Methanethiol oxidase (selenbp1), Xenopus tropicalis

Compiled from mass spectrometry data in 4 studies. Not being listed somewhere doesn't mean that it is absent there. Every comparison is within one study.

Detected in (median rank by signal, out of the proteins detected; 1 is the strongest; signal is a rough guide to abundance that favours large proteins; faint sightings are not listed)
- toe tip | rank 150 of 2300 (1 study)
- stratum corneum | rank 82 of 290 (1 study)
- back skin | rank 240 of 2100 (1 study)
- toe tip with claw | rank 250 of 2100 (1 study)
- embryo | rank 910 of 1900 (1 study)

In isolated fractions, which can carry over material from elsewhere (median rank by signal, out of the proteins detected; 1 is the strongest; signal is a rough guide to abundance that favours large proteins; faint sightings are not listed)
- skin, stratum corneum | rank 78 of 1200 (1 study)